## P2RX4, P2X purinoceptor in Gallus gallus

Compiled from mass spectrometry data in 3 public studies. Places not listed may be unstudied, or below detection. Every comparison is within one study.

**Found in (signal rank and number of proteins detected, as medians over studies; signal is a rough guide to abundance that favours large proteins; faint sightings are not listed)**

• midbrain — #2900 of 5800 (1 study)

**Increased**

• day 15 vs day 1 of chondrogenic culture — chondrogenic micromass cultures from chicken embryonic limb bud chondroprogenitor cells — 2.3× (n=3)

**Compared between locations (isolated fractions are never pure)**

• migrasomes (collagen) vs cell body — Gallus gallus embryo cells — 2.2× higher (n=3)
• migrasomes (trypsin) vs cell body — Gallus gallus embryo cells — 1.9× higher (n=2)